## rpl-37.2 (Large ribosomal subunit protein eL37) in Caenorhabditis elegans

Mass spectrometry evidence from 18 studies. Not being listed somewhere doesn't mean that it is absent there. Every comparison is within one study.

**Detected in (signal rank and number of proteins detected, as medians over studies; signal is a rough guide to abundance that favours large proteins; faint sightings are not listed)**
adult worm [no. 180 of 2100 (1 study)]
whole body [no. 310 of 5100 (3 studies, 170 to 500)]
whole organism [no. 290 of 4500 (3 studies, 130 to 310)]
whole animal [no. 370 of 4700 (2 studies, 350 to 400)]
young adult [no. 300 of 3000 (2 studies, 260 to 340)]
gravid adult [no. 420 of 3400 (1 study)]
germline [no. 250 of 720 (1 study)]
whole worm [no. 520 of 1400 (1 study)]
embryo [no. 960 of 1900 (1 study)]
larva [no. 1800 of 3300 (1 study)]
dauer larva [no. 2000 of 3100 (1 study)]

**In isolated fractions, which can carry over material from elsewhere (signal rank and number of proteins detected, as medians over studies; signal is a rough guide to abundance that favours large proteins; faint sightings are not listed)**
whole animal, polysomes [no. 140 of 2900 (1 study)]
whole-animal lysate, insoluble fraction [no. 530 of 2700 (1 study)]
whole-animal lysate, soluble fraction [no. 830 of 4000 (1 study)]
whole animal, insoluble fraction [no. 970 of 3900 (1 study)]

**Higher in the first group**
added Sip1 vs no added chaperone, in soluble fraction of lysate from non-synchronized hsp-17 deletion Caenorhabditis elegans heated at 37 °C: 1.6x (n=4)
added Hsp16.2 vs no added chaperone, in insoluble fraction of lysate from non-synchronized hsp-17 deletion Caenorhabditis elegans heated at 37 °C: 4x (n=4)

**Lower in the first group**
adult day 10 vs adult day 1, in single whole adult Caenorhabditis elegans worms: 4.1x (n=10)
adult day 5 vs adult day 1, in single whole adult Caenorhabditis elegans worms: 2.5x (n=11)
adult day 10 vs adult day 5, in single whole adult Caenorhabditis elegans worms: 1.7x (n=10)
added Sip1 vs no added chaperone, in insoluble fraction of lysate from non-synchronized hsp-17 deletion Caenorhabditis elegans heated at 37 °C: 2.3x (n=4)
tif-1A RNAi vs control RNAi at adult day 12, in whole adult Caenorhabditis elegans worms fed E. coli HT115: 2x (n=5)